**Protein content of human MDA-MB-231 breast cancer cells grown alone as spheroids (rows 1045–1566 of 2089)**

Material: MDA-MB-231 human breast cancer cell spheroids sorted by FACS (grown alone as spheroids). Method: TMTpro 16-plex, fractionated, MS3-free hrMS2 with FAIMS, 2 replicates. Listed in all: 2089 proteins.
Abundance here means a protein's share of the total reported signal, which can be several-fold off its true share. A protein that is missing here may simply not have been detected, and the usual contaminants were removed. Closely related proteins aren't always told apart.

rank,gene,name,abundance (ppm)
1045,TFRC,Transferrin receptor protein 1,140
1046,HSD17B11,Estradiol 17-beta-dehydrogenase 11,140
1047,RAB7A,Ras-related protein Rab-7a,140
1048,LSM2,U6 snRNA-associated Sm-like protein LSm2,130
1049,DNAJC10,DnaJ homolog subfamily C member 10,130
1050,MCM4,DNA replication licensing factor MCM4,130
1051,CAMK2D,Calcium/calmodulin-dependent protein kinase type II subunit delta,130
1052,ACAD9,"Complex I assembly factor ACAD9, mitochondrial",130
1053,CDC42,Cell division control protein 42 homolog,130
1054,ISOC1,Isochorismatase domain-containing protein 1,130
1055,RPL13,Large ribosomal subunit protein eL13,130
1056,LRPAP1,Alpha-2-macroglobulin receptor-associated protein,130
1057,PLD3,5'-3' exonuclease PLD3,130
1058,CIRBP,Cold-inducible RNA-binding protein,130
1059,GNB1,Guanine nucleotide-binding protein G(I)/G(S)/G(T) subunit beta-1,130
1060,SUMO3,Small ubiquitin-related modifier 3,130
1061,GPD1L,Glycerol-3-phosphate dehydrogenase 1-like protein,130
1062,RAB10,Ras-related protein Rab-10,130
1063,CTSC,Dipeptidyl peptidase 1,130
1064,HMGB2,High mobility group protein B2,130
1065,MMUT,"Methylmalonyl-CoA mutase, mitochondrial",130
1066,PDLIM4,PDZ and LIM domain protein 4,130
1067,VPS4B,Vacuolar protein sorting-associated protein 4B,130
1068,ACSL1,Long-chain-fatty-acid--CoA ligase 1,130
1069,CCAR2,Cell cycle and apoptosis regulator protein 2,130
1070,KPNA3,Importin subunit alpha-4,130
1071,ITGA3,Integrin alpha-3,130
1072,STUB1,E3 ubiquitin-protein ligase CHIP,130
1073,PPP3CA,Protein phosphatase 3 catalytic subunit alpha,130
1074,PPID,Peptidyl-prolyl cis-trans isomerase D,130
1075,ATXN2L,Ataxin-2-like protein,130
1076,SLK,STE20-like serine/threonine-protein kinase,130
1077,NAXE,NAD(P)H-hydrate epimerase,130
1078,KPNA2,Importin subunit alpha-1,130
1079,SEC23A,Protein transport protein Sec23A,130
1080,PPP5C,Serine/threonine-protein phosphatase 5,130
1081,UBE2O,(E3-independent) E2 ubiquitin-conjugating enzyme,130
1082,PRMT8,Protein arginine N-methyltransferase 8,130
1083,ARCN1,Coatomer subunit delta,130
1084,ASNS,Asparagine synthetase [glutamine-hydrolyzing],130
1085,DNPEP,Aspartyl aminopeptidase,130
1086,CSTF2T,Cleavage stimulation factor subunit 2 tau variant,130
1087,ATP1A3,Sodium/potassium-transporting ATPase subunit alpha-3,130
1088,SWAP70,Switch-associated protein 70,130
1089,DDX23,Probable ATP-dependent RNA helicase DDX23,120
1090,RAP1GDS1,Rap1 GTPase-GDP dissociation stimulator 1,120
1091,NHP2,H/ACA ribonucleoprotein complex subunit 2,120
1092,SRSF5,Serine/arginine-rich splicing factor 5,120
1093,CPSF1,Cleavage and polyadenylation specificity factor subunit 1,120
1094,RPL14,Large ribosomal subunit protein eL14,120
1095,SUPT6H,Transcription elongation factor SPT6,120
1096,LRRFIP1,Leucine-rich repeat flightless-interacting protein 1,120
1097,PSMD7,26S proteasome non-ATPase regulatory subunit 7,120
1098,HDAC2,Histone deacetylase 2,120
1099,CRYBG1,Beta/gamma crystallin domain-containing protein 1,120
1100,MINPP1,Multiple inositol polyphosphate phosphatase 1,120
1101,CHCHD2,Coiled-coil-helix-coiled-coil-helix domain-containing protein 2,120
1102,PFDN5,Prefoldin subunit 5,120
1103,PDZD11,PDZ domain-containing protein 11,120
1104,ACYP1,Acylphosphatase-1,120
1105,SMC1A,Structural maintenance of chromosomes protein 1A,120
1106,TOMM34,Mitochondrial import receptor subunit TOM34,120
1107,ARHGAP1,Rho GTPase-activating protein 1,120
1108,APEH,Acylamino-acid-releasing enzyme,120
1109,TJP1,Tight junction protein 1,120
1110,SPANXB1,Sperm protein associated with the nucleus on the X chromosome B1,120
1111,HLA-B,"HLA class I histocompatibility antigen, B alpha chain",120
1112,NUP85,Nuclear pore complex protein Nup85,120
1113,RRAGB,Ras-related GTP-binding protein B,120
1114,GRPEL1,"GrpE protein homolog 1, mitochondrial",120
1115,H2AZ1,Histone H2A.Z,120
1116,SH3GLB2,Endophilin-B2,120
1117,NUDT9,"ADP-ribose pyrophosphatase, mitochondrial",120
1118,PTPN23,Tyrosine-protein phosphatase non-receptor type 23,120
1119,AP2A2,AP-2 complex subunit alpha-2,120
1120,PPP1CB,Serine/threonine-protein phosphatase PP1-beta catalytic subunit,120
1121,ARMT1,Damage-control phosphatase ARMT1,120
1122,CRTAP,Cartilage-associated protein,120
1123,DENR,Density-regulated protein,120
1124,MESD,LRP chaperone MESD,120
1125,UBR4,E3 ubiquitin-protein ligase UBR4,120
1126,PELP1,"Proline-, glutamic acid- and leucine-rich protein 1",120
1127,SEC23IP,SEC23-interacting protein,120
1128,KYNU,Kynureninase,120
1129,HDAC1,Histone deacetylase 1,120
1130,ALDOC,Fructose-bisphosphate aldolase C,120
1131,FTSJ3,pre-rRNA 2'-O-ribose RNA methyltransferase FTSJ3,120
1132,TTC1,Tetratricopeptide repeat protein 1,120
1133,PRKAG1,5'-AMP-activated protein kinase subunit gamma-1,120
1134,ARPC3,Actin-related protein 2/3 complex subunit 3,120
1135,GRN,Progranulin,120
1136,MRTO4,mRNA turnover protein 4 homolog,120
1137,NFU1,"NFU1 iron-sulfur cluster scaffold homolog, mitochondrial",120
1138,PHB2,Prohibitin-2,120
1139,IPO4,Importin-4,110
1140,MMS19,MMS19 nucleotide excision repair protein homolog,110
1141,CRYZ,Quinone oxidoreductase,110
1142,PPME1,Protein phosphatase methylesterase 1,110
1143,PYCR1,"Pyrroline-5-carboxylate reductase 1, mitochondrial",110
1144,NIP7,60S ribosome subunit biogenesis protein NIP7 homolog,110
1145,MUC1,Mucin-1,110
1146,UBAP2L,Ubiquitin-associated protein 2-like,110
1147,CTNNBL1,Beta-catenin-like protein 1,110
1148,COX7A2,"Cytochrome c oxidase subunit 7A2, mitochondrial",110
1149,TMPO,"Lamina-associated polypeptide 2, isoform alpha",110
1150,NDUFV3,"NADH dehydrogenase [ubiquinone] flavoprotein 3, mitochondrial",110
1151,BIN1,Myc box-dependent-interacting protein 1,110
1152,MACF1,"Microtubule-actin cross-linking factor 1, isoforms 1/2/3/4/5",110
1153,SMC3,Structural maintenance of chromosomes protein 3,110
1154,PPIL1,Peptidyl-prolyl cis-trans isomerase-like 1,110
1155,AP1M1,AP-1 complex subunit mu-1,110
1156,NCBP2,Nuclear cap-binding protein subunit 2,110
1157,CPSF3,Cleavage and polyadenylation specificity factor subunit 3,110
1158,ARPC1A,Actin-related protein 2/3 complex subunit 1A,110
1159,UBQLN1,Ubiquilin-1,110
1160,DYNC1LI1,Cytoplasmic dynein 1 light intermediate chain 1,110
1161,SP100,Nuclear autoantigen Sp-100,110
1162,GOLGA2,Golgin subfamily A member 2,110
1163,SF1,Splicing factor 1,110
1164,ATP1B1,Sodium/potassium-transporting ATPase subunit beta-1,110
1165,EIF2B2,Translation initiation factor eIF2B subunit beta,110
1166,DEK,Protein DEK,110
1167,FAHD1,"Oxaloacetate tautomerase FAHD1, mitochondrial",110
1168,PTPA,Serine/threonine-protein phosphatase 2A activator,110
1169,SRPK1,SRSF protein kinase 1,110
1170,STK38,Serine/threonine-protein kinase 38,110
1171,FMO1,Flavin-containing monooxygenase 1,110
1172,CTBP2,C-terminal-binding protein 2,110
1173,CCAR1,Cell division cycle and apoptosis regulator protein 1,110
1174,P4HA1,Prolyl 4-hydroxylase subunit alpha-1,110
1175,NUP62,Nuclear pore glycoprotein p62,110
1176,NIT2,Omega-amidase NIT2,110
1177,NDUFAB1,"Acyl carrier protein, mitochondrial",110
1178,QDPR,Dihydropteridine reductase,110
1179,PCBD1,Pterin-4-alpha-carbinolamine dehydratase,110
1180,COPZ1,Coatomer subunit zeta-1,100
1181,PARVA,Alpha-parvin,100
1182,XRN2,5'-3' exoribonuclease 2,100
1183,TAX1BP3,Tax1-binding protein 3,100
1184,PRPF4,U4/U6 small nuclear ribonucleoprotein Prp4,100
1185,RPS24,Small ribosomal subunit protein eS24,100
1186,MRPS23,Small ribosomal subunit protein mS23,100
1187,DUSP3,Dual specificity protein phosphatase 3,100
1188,WDR43,WD repeat-containing protein 43,100
1189,AP2S1,AP-2 complex subunit sigma,100
1190,RPRD1B,Regulation of nuclear pre-mRNA domain-containing protein 1B,100
1191,SCYL1,N-terminal kinase-like protein,100
1192,NUP98,Nuclear pore complex protein Nup98-Nup96,100
1193,SCRN1,Secernin-1,100
1194,ELOC,Elongin-C,100
1195,LSM3,U6 snRNA-associated Sm-like protein LSm3,100
1196,SPINT2,Kunitz-type protease inhibitor 2,100
1197,RBM17,Splicing factor 45,100
1198,FAM120A,Constitutive coactivator of PPAR-gamma-like protein 1,100
1199,NT5E,5'-nucleotidase,100
1200,GPD2,"Glycerol-3-phosphate dehydrogenase, mitochondrial",100
1201,RNPS1,RNA-binding protein with serine-rich domain 1,100
1202,GALE,UDP-glucose 4-epimerase,100
1203,MARCKSL1,MARCKS-related protein,100
1204,EIF2AK2,"Interferon-induced, double-stranded RNA-activated protein kinase",100
1205,CUL2,Cullin-2,100
1206,RABGAP1,Rab GTPase-activating protein 1,99
1207,PPP2R5D,Serine/threonine-protein phosphatase 2A 56 kDa regulatory subunit delta isoform,99
1208,DFFA,DNA fragmentation factor subunit alpha,99
1209,CAP2,Adenylyl cyclase-associated protein 2,99
1210,PRPF40A,Pre-mRNA-processing factor 40 homolog A,99
1211,RUFY1,RUN and FYVE domain-containing protein 1,99
1212,GORASP2,Golgi reassembly-stacking protein 2,99
1213,PPP4R3A,Serine/threonine-protein phosphatase 4 regulatory subunit 3A,98
1214,LGMN,Legumain,98
1215,OPA1,"Dynamin-like GTPase OPA1, mitochondrial",98
1216,AIP,AH receptor-interacting protein,98
1217,DYNLRB1,Dynein light chain roadblock-type 1,97
1218,MAP2K2,Dual specificity mitogen-activated protein kinase kinase 2,97
1219,SUMF2,Inactive C-alpha-formylglycine-generating enzyme 2,97
1220,IRF2BPL,Probable E3 ubiquitin-protein ligase IRF2BPL,97
1221,RABGGTB,Geranylgeranyl transferase type-2 subunit beta,97
1222,POGLUT3,Protein O-glucosyltransferase 3,97
1223,TNKS1BP1,182 kDa tankyrase-1-binding protein,97
1224,ATP6V1B2,"V-type proton ATPase subunit B, brain isoform",96
1225,EIF3H,Eukaryotic translation initiation factor 3 subunit H,96
1226,CPSF2,Cleavage and polyadenylation specificity factor subunit 2,96
1227,UBFD1,Ubiquitin domain-containing protein UBFD1,96
1228,CFL2,Cofilin-2,96
1229,PARP1,Poly [ADP-ribose] polymerase 1,96
1230,AAMDC,Mth938 domain-containing protein,96
1231,MYG1,MYG1 exonuclease,96
1232,EIF4G2,Eukaryotic translation initiation factor 4 gamma 2,96
1233,APLP2,Amyloid beta precursor like protein 2,96
1234,LSS,Lanosterol synthase,95
1235,RAD23A,UV excision repair protein RAD23 homolog A,95
1236,PPP3CB,Serine/threonine-protein phosphatase 2B catalytic subunit beta isoform,95
1237,TRIM33,E3 ubiquitin-protein ligase TRIM33,95
1238,BAG3,BAG family molecular chaperone regulator 3,95
1239,FNTA,Protein farnesyltransferase/geranylgeranyltransferase type-1 subunit alpha,95
1240,UAP1,UDP-N-acetylhexosamine pyrophosphorylase,95
1241,CCDC6,Coiled-coil domain-containing protein 6,95
1242,DDAH2,Putative hydrolase DDAH2,95
1243,DIABLO,Diablo IAP-binding mitochondrial protein,94
1244,EXOSC9,Exosome complex component RRP45,94
1245,GADD45GIP1,Large ribosomal subunit protein mL64,94
1246,FEN1,Flap endonuclease 1,94
1247,TBCD,Tubulin-specific chaperone D,93
1248,ARHGEF2,Rho guanine nucleotide exchange factor 2,93
1249,CCS,Copper chaperone for superoxide dismutase,93
1250,ETFDH,"Electron transfer flavoprotein-ubiquinone oxidoreductase, mitochondrial",92
1251,MYO1B,Unconventional myosin-Ib,91
1252,GGCT,Gamma-glutamylcyclotransferase,91
1253,PNN,Pinin,91
1254,CELF1,CUGBP Elav-like family member 1,91
1255,NUP205,Nuclear pore complex protein Nup205,91
1256,FAH,Fumarylacetoacetase,91
1257,ARFIP1,Arfaptin-1,91
1258,RPA2,Replication protein A 32 kDa subunit,91
1259,RHOB,Rho-related GTP-binding protein RhoB,91
1260,POTEJ,POTE ankyrin domain family member J,90
1261,SMCHD1,Structural maintenance of chromosomes flexible hinge domain-containing protein 1,90
1262,SMARCE1,SWI/SNF-related matrix-associated actin-dependent regulator of chromatin subfamily E member 1,90
1263,OSBP,Oxysterol-binding protein 1,90
1264,TP53BP1,TP53-binding protein 1,90
1265,TMED10,Transmembrane emp24 domain-containing protein 10,89
1266,RHEB,GTP-binding protein Rheb,89
1267,IDI1,Isopentenyl-diphosphate Delta-isomerase 1,89
1268,GPS1,COP9 signalosome complex subunit 1,89
1269,ADAR,Double-stranded RNA-specific adenosine deaminase,89
1270,SRSF11,Serine/arginine-rich splicing factor 11,88
1271,NLN,"Neurolysin, mitochondrial",88
1272,PPP1R12A,Protein phosphatase 1 regulatory subunit 12A,88
1273,UBQLN2,Ubiquilin-2,88
1274,SNX3,Sorting nexin-3,88
1275,TSSK4,Testis-specific serine/threonine-protein kinase 4,88
1276,SNX5,Sorting nexin-5,87
1277,RAP1A,Ras-related protein Rap-1A,87
1278,BPNT1,"3'(2'),5'-bisphosphate nucleotidase 1",87
1279,SARNP,SAP domain-containing ribonucleoprotein,87
1280,PMM2,Phosphomannomutase 2,87
1281,PRRC1,Protein PRRC1,87
1282,NDRG3,Protein NDRG3,87
1283,WDR77,Methylosome protein WDR77,86
1284,CNOT1,CCR4-NOT transcription complex subunit 1,86
1285,CASP6,Caspase-6,86
1286,RPL31,Large ribosomal subunit protein eL31,86
1287,EXOC8,Exocyst complex component 8,86
1288,ACBD3,Golgi resident protein GCP60,86
1289,TKFC,Triokinase/FMN cyclase,86
1290,KPNA1,Importin subunit alpha-5,86
1291,CSNK2A3,Casein kinase II subunit alpha 3,86
1292,SON,Protein SON,85
1293,PALM2AKAP2,PALM2-AKAP2 fusion protein,85
1294,RELA,RELA protein,85
1295,OSTF1,Osteoclast-stimulating factor 1,85
1296,THUMPD3,tRNA (guanine(6)-N(2))-methyltransferase THUMP3,85
1297,DDX21,Nucleolar RNA helicase 2,84
1298,ABR,Active breakpoint cluster region-related protein,84
1299,TM9SF3,Transmembrane 9 superfamily member 3,84
1300,CYB5R3,NADH-cytochrome b5 reductase 3,84
1301,GFUS,GDP-L-fucose synthase,84
1302,TK1,"Thymidine kinase, cytosolic",84
1303,BUB3,Mitotic checkpoint protein BUB3,84
1304,RRM1,Ribonucleoside-diphosphate reductase large subunit,84
1305,SPTBN2,"Spectrin beta chain, non-erythrocytic 2",84
1306,NEU1,Sialidase-1,83
1307,AKAP9,A-kinase anchor protein 9,83
1308,CNP,"2',3'-cyclic-nucleotide 3'-phosphodiesterase",83
1309,PCDHA3,Protocadherin alpha-3,83
1310,SEC22B,Vesicle-trafficking protein SEC22b,83
1311,ALDH4A1,"Delta-1-pyrroline-5-carboxylate dehydrogenase, mitochondrial",83
1312,EIF3G,Eukaryotic translation initiation factor 3 subunit G,83
1313,SCCPDH,Saccharopine dehydrogenase-like oxidoreductase,83
1314,TOP2B,DNA topoisomerase 2-beta,82
1315,LPP,Lipoma-preferred partner,82
1316,UFM1,Ubiquitin-fold modifier 1,82
1317,MTA2,Metastasis-associated protein MTA2,82
1318,MMAB,Corrinoid adenosyltransferase MMAB,82
1319,PAFAH1B3,Platelet-activating factor acetylhydrolase IB subunit alpha1,81
1320,RIPK1,Receptor-interacting serine/threonine-protein kinase 1,81
1321,PREP,Prolyl endopeptidase,81
1322,NCOA5,Nuclear receptor coactivator 5,81
1323,CIAO2B,Cytosolic iron-sulfur assembly component 2B,81
1324,ITGA5,Integrin alpha-5,80
1325,NSDHL,"Sterol-4-alpha-carboxylate 3-dehydrogenase, decarboxylating",80
1326,GTF2F1,General transcription factor IIF subunit 1,80
1327,PCYOX1,Prenylcysteine oxidase 1,80
1328,MVD,Diphosphomevalonate decarboxylase,80
1329,LAMTOR5,Ragulator complex protein LAMTOR5,80
1330,QNG1,Queuosine 5'-phosphate N-glycosylase/hydrolase,80
1331,CAB39,Calcium-binding protein 39,79
1332,STXBP3,Syntaxin-binding protein 3,79
1333,PTTG1IP,Pituitary tumor-transforming gene 1 protein-interacting protein,79
1334,TTC38,Tetratricopeptide repeat protein 38,79
1335,PDCL3,Phosducin-like protein 3,79
1336,RAC1,Ras-related C3 botulinum toxin substrate 1,79
1337,USP15,Ubiquitin carboxyl-terminal hydrolase 15,79
1338,ABCE1,ATP-binding cassette sub-family E member 1,79
1339,INPPL1,"Phosphatidylinositol 3,4,5-trisphosphate 5-phosphatase 2",79
1340,PSAT1,Phosphoserine aminotransferase,79
1341,LAMTOR1,Ragulator complex protein LAMTOR1,79
1342,ACTL6A,Actin-like protein 6A,79
1343,FTH1,Ferritin heavy chain,79
1344,PTK2,Focal adhesion kinase 1,79
1345,TACO1,Translational activator of cytochrome c oxidase 1,79
1346,MCM7,DNA replication licensing factor MCM7,78
1347,HK2,Hexokinase-2,78
1348,CNN2,Calponin-2,78
1349,ZNRD2,Protein ZNRD2,78
1350,PEF1,Peflin,77
1351,ARPP19,cAMP-regulated phosphoprotein 19,77
1352,DLG1,Disks large homolog 1,77
1353,IVD,"Isovaleryl-CoA dehydrogenase, mitochondrial",77
1354,PLS1,Plastin-1,77
1355,ACADS,"Short-chain specific acyl-CoA dehydrogenase, mitochondrial",77
1356,GALNT7,N-acetylgalactosaminyltransferase 7,77
1357,CDK5RAP3,CDK5 regulatory subunit-associated protein 3,77
1358,SART1,U4/U6.U5 tri-snRNP-associated protein 1,77
1359,SH3GLB1,Endophilin-B1,77
1360,ARF5,ADP-ribosylation factor 5,77
1361,ACP1,Low molecular weight phosphotyrosine protein phosphatase,77
1362,SPRYD4,SPRY domain-containing protein 4,76
1363,SUGT1,Protein SGT1 homolog,76
1364,DDX42,ATP-dependent RNA helicase DDX42,76
1365,BZW2,eIF5-mimic protein 1,76
1366,ARL1,ADP-ribosylation factor-like protein 1,76
1367,RSF1,Remodeling and spacing factor 1,76
1368,BCL2L1,Bcl-2-like protein 1,76
1369,NDUFA10,"NADH dehydrogenase [ubiquinone] 1 alpha subcomplex subunit 10, mitochondrial",76
1370,BLVRB,Flavin reductase (NADPH),76
1371,ATP1B3,Sodium/potassium-transporting ATPase subunit beta-3,76
1372,PDXDC1,Pyridoxal-dependent decarboxylase domain-containing protein 1,75
1373,MRPL49,Large ribosomal subunit protein mL49,75
1374,WASHC4,WASH complex subunit 4,75
1375,PRPF31,U4/U6 small nuclear ribonucleoprotein Prp31,75
1376,GRIPAP1,GRIP1-associated protein 1,74
1377,SARS2,"Serine--tRNA ligase, mitochondrial",74
1378,UCHL5,Ubiquitin carboxyl-terminal hydrolase isozyme L5,74
1379,P3H1,Prolyl 3-hydroxylase 1,74
1380,DDX19A,ATP-dependent RNA helicase DDX19A,74
1381,DYNLL2,"Dynein light chain 2, cytoplasmic",74
1382,VAPA,Vesicle-associated membrane protein-associated protein A,74
1383,MEA1,Male-enhanced antigen 1,73
1384,ALDH16A1,Aldehyde dehydrogenase family 16 member A1,73
1385,SEC24D,Protein transport protein Sec24D,73
1386,PGM2,Phosphopentomutase,73
1387,COPS4,COP9 signalosome complex subunit 4,73
1388,PUDP,Pseudouridine-5'-phosphatase,73
1389,DOHH,Deoxyhypusine hydroxylase,73
1390,PAXX,Protein PAXX,73
1391,PIN1,Peptidyl-prolyl cis-trans isomerase NIMA-interacting 1,73
1392,UBE3C,Ubiquitin-protein ligase E3C,73
1393,SRRM1,Serine/arginine repetitive matrix protein 1,72
1394,ATOX1,Copper transport protein ATOX1,72
1395,NUP107,Nuclear pore complex protein Nup107,71
1396,ARFGAP2,ADP-ribosylation factor GTPase-activating protein 2,71
1397,BROX,BRO1 domain-containing protein BROX,71
1398,ME2,"NAD-dependent malic enzyme, mitochondrial",71
1399,CKMT1A,"Creatine kinase U-type, mitochondrial",71
1400,SOD2,"Superoxide dismutase [Mn], mitochondrial",71
1401,LNPEP,Leucyl-cystinyl aminopeptidase,71
1402,CLUH,Clustered mitochondria protein homolog,71
1403,NAA50,N-alpha-acetyltransferase 50,70
1404,MDP1,Magnesium-dependent phosphatase 1,70
1405,RAB3GAP1,Rab3 GTPase-activating protein catalytic subunit,70
1406,CLIP1,CAP-Gly domain-containing linker protein 1,70
1407,SHTN1,Shootin-1,70
1408,PPIH,Peptidyl-prolyl cis-trans isomerase H,70
1409,ACADSB,"Short/branched chain specific acyl-CoA dehydrogenase, mitochondrial",69
1410,LAMTOR2,Ragulator complex protein LAMTOR2,69
1411,RNF14,E3 ubiquitin-protein ligase RNF14,69
1412,PSMB3,Proteasome subunit beta type-3,69
1413,U2AF1,Splicing factor U2AF 35 kDa subunit,69
1414,TRIP10,Cdc42-interacting protein 4,69
1415,MOB1B,MOB kinase activator 1B,69
1416,RPL35,Large ribosomal subunit protein uL29,69
1417,NDUFS3,"NADH dehydrogenase [ubiquinone] iron-sulfur protein 3, mitochondrial",69
1418,FAU,Ubiquitin-like FUBI-ribosomal protein eS30 fusion protein,68
1419,RAB1B,Ras-related protein Rab-1B,68
1420,PPP2R2A,Serine/threonine-protein phosphatase 2A 55 kDa regulatory subunit B alpha isoform,68
1421,TAF7,Transcription initiation factor TFIID subunit 7,68
1422,ISG15,Ubiquitin-like protein ISG15,68
1423,TIPRL,TIP41-like protein,68
1424,MAP1B,Microtubule-associated protein 1B,68
1425,ADSS2,Adenylosuccinate synthetase isozyme 2,68
1426,PICALM,Phosphatidylinositol-binding clathrin assembly protein,68
1427,COMT,Catechol O-methyltransferase,68
1428,ALAD,Delta-aminolevulinic acid dehydratase,67
1429,DDX39A,ATP-dependent RNA helicase DDX39A,67
1430,HP1BP3,Heterochromatin protein 1-binding protein 3,67
1431,AIFM1,"Apoptosis-inducing factor 1, mitochondrial",67
1432,ACP6,Lysophosphatidic acid phosphatase type 6,67
1433,ITSN1,Intersectin-1,66
1434,SKIC8,Superkiller complex protein 8,66
1435,TRNT1,"CCA tRNA nucleotidyltransferase 1, mitochondrial",66
1436,MEMO1,Protein MEMO1,66
1437,SMC2,Structural maintenance of chromosomes protein 2,66
1438,UACA,Uveal autoantigen with coiled-coil domains and ankyrin repeats,66
1439,AK4,"Adenylate kinase 4, mitochondrial",66
1440,LSM4,U6 snRNA-associated Sm-like protein LSm4,66
1441,ESYT1,Extended synaptotagmin-1,66
1442,TIMM8A,Mitochondrial import inner membrane translocase subunit Tim8 A,65
1443,PXN,Paxillin,65
1444,MYCBP,c-Myc-binding protein,65
1445,GOLPH3,Golgi phosphoprotein 3,64
1446,ZNF185,Zinc finger protein 185,64
1447,MYBBP1A,Myb-binding protein 1A,64
1448,PPP1R18,Phostensin,64
1449,SEPTIN10,Septin-10,64
1450,NRBP1,Nuclear receptor-binding protein,64
1451,NPLOC4,Nuclear protein localization protein 4 homolog,64
1452,ILK,Scaffold protein ILK,64
1453,CYFIP1,Cytoplasmic FMR1-interacting protein 1,64
1454,IGBP1,Immunoglobulin-binding protein 1,64
1455,PMPCA,Mitochondrial-processing peptidase subunit alpha,64
1456,PSMB8,Proteasome subunit beta type-8,63
1457,CHERP,Calcium homeostasis endoplasmic reticulum protein,63
1458,MAPK9,Mitogen-activated protein kinase 9,63
1459,NUBP2,Cytosolic Fe-S cluster assembly factor NUBP2,63
1460,PPCS,Phosphopantothenate--cysteine ligase,63
1461,GLRX,Glutaredoxin-1,62
1462,GLRX5,"Glutaredoxin-related protein 5, mitochondrial",62
1463,BUD31,Protein BUD31 homolog,62
1464,RAB21,Ras-related protein Rab-21,62
1465,EIF1AX,"Eukaryotic translation initiation factor 1A, X-chromosomal",62
1466,KPNA4,Importin subunit alpha-3,62
1467,AKAP8L,A-kinase anchor protein 8-like,62
1468,TCEAL3,Transcription elongation factor A protein-like 3,62
1469,FARSB,Phenylalanine--tRNA ligase beta subunit,62
1470,NELFB,Negative elongation factor B,61
1471,VDAC2,Non-selective voltage-gated ion channel VDAC2,61
1472,ITM2C,Integral membrane protein 2C,61
1473,WASHC2A,WASH complex subunit 2A,61
1474,CTPS1,CTP synthase 1,61
1475,SLC35B2,Adenosine 3'-phospho 5'-phosphosulfate transporter 1,61
1476,RRP9,U3 small nucleolar RNA-interacting protein 2,60
1477,ARHGAP12,Rho GTPase-activating protein 12,60
1478,PCYT2,Ethanolamine-phosphate cytidylyltransferase,60
1479,CHMP5,Charged multivesicular body protein 5,60
1480,TRAPPC6B,Trafficking protein particle complex subunit 6B,60
1481,CDCP1,CUB domain-containing protein 1,60
1482,CYRIB,CYFIP-related Rac1 interactor B,60
1483,SLIRP,"SRA stem-loop-interacting RNA-binding protein, mitochondrial",60
1484,NEXN,Nexilin,60
1485,ZC3H14,Zinc finger CCCH domain-containing protein 14,60
1486,IPO9,Importin-9,59
1487,GRSF1,G-rich sequence factor 1,59
1488,INTS3,Integrator complex subunit 3,59
1489,LAS1L,Ribosomal biogenesis protein LAS1L,59
1490,PKN1,Serine/threonine-protein kinase N1,59
1491,ACTB,"Actin, cytoplasmic 1",59
1492,RAB3GAP2,Rab3 GTPase-activating protein non-catalytic subunit,58
1493,SMAP,Small acidic protein,58
1494,MAPK14,Mitogen-activated protein kinase 14,58
1495,DYNC1I2,Cytoplasmic dynein 1 intermediate chain 2,58
1496,FLII,Protein flightless-1 homolog,58
1497,RABEP2,Rab GTPase-binding effector protein 2,58
1498,NOC2L,Nucleolar complex protein 2 homolog,58
1499,EPN2,Epsin-2,57
1500,PDCD10,Programmed cell death protein 10,57
1501,UNC45A,Protein unc-45 homolog A,57
1502,PDP1,"[Pyruvate dehydrogenase [acetyl-transferring]]-phosphatase 1, mitochondrial",57
1503,RPL10,Large ribosomal subunit protein uL16,57
1504,CTNNA2,Catenin alpha-2,57
1505,ALYREF,THO complex subunit 4,57
1506,EPS15,Epidermal growth factor receptor substrate 15,57
1507,DNAJC13,DnaJ homolog subfamily C member 13,57
1508,U2SURP,U2 snRNP-associated SURP motif-containing protein,56
1509,ADPRS,ADP-ribosylhydrolase ARH3,56
1510,FAF2,FAS-associated factor 2,56
1511,WDR26,WD repeat-containing protein 26,56
1512,ARID1A,AT-rich interactive domain-containing protein 1A,56
1513,STK24,Serine/threonine-protein kinase 24,56
1514,LYAR,Cell growth-regulating nucleolar protein,56
1515,ACOT2,"Acyl-coenzyme A thioesterase 2, mitochondrial",55
1516,GALNT2,Polypeptide N-acetylgalactosaminyltransferase 2,55
1517,ADI1,Acireductone dioxygenase,55
1518,DUT,"Deoxyuridine 5'-triphosphate nucleotidohydrolase, mitochondrial",55
1519,RBBP5,Retinoblastoma-binding protein 5,55
1520,MRE11,Double-strand break repair protein MRE11,55
1521,AKT1,RAC-alpha serine/threonine-protein kinase,55
1522,ACOX1,Peroxisomal acyl-coenzyme A oxidase 1,55
1523,MRPL45,Large ribosomal subunit protein mL45,55
1524,ANXA11,Annexin A11,55
1525,OGA,Protein O-GlcNAcase,55
1526,NUP37,Nucleoporin Nup37,54
1527,CKS1B,Cyclin-dependent kinases regulatory subunit 1,54
1528,DBT,"Lipoamide acyltransferase component of branched-chain alpha-keto acid dehydrogenase complex, mitochondrial",54
1529,RIN1,Ras and Rab interactor 1,54
1530,PAPSS2,Bifunctional 3'-phosphoadenosine 5'-phosphosulfate synthase 2,54
1531,FLOT1,Flotillin-1,54
1532,CST2,Cystatin-SA,54
1533,PAAF1,Proteasomal ATPase-associated factor 1,54
1534,RXRB,Retinoic acid receptor RXR-beta,53
1535,NME1,Nucleoside diphosphate kinase A,53
1536,THOC3,THO complex subunit 3,53
1537,ANKFY1,Rabankyrin-5,53
1538,LZIC,Protein LZIC,53
1539,FHL1,Four and a half LIM domains protein 1,53
1540,G3BP2,Ras GTPase-activating protein-binding protein 2,53
1541,PIN4,Peptidyl-prolyl cis-trans isomerase NIMA-interacting 4,52
1542,TNPO2,Transportin-2,52
1543,MYO18A,Unconventional myosin-XVIIIa,52
1544,ZFR,Zinc finger RNA-binding protein,52
1545,ENOPH1,Enolase-phosphatase E1,52
1546,SLC1A5,Neutral amino acid transporter B(0),52
1547,LRRC47,Leucine-rich repeat-containing protein 47,52
1548,RIDA,2-iminobutanoate/2-iminopropanoate deaminase,52
1549,MRPS35,Small ribosomal subunit protein mS35,52
1550,POLR1C,DNA-directed RNA polymerases I and III subunit RPAC1,52
1551,STX7,Syntaxin-7,52
1552,H3-3A,Histone H3.3,51
1553,COPS5,COP9 signalosome complex subunit 5,51
1554,DNAJA3,"DnaJ homolog subfamily A member 3, mitochondrial",51
1555,DPP9,Dipeptidyl peptidase 9,51
1556,RTCA,RNA 3'-terminal phosphate cyclase,51
1557,ANXA3,Annexin A3,51
1558,DCXR,L-xylulose reductase,51
1559,PPIE,Peptidyl-prolyl cis-trans isomerase E,51
1560,CD47,Leukocyte surface antigen CD47,51
1561,GRB2,Growth factor receptor-bound protein 2,50
1562,DPM1,Dolichol-phosphate mannosyltransferase subunit 1,50
1563,SF3B4,Splicing factor 3B subunit 4,50
1564,SLC2A1,"Solute carrier family 2, facilitated glucose transporter member 1",50
1565,TGFBR2,TGF-beta receptor type-2,50
1566,LIMA1,LIM domain and actin-binding protein 1,50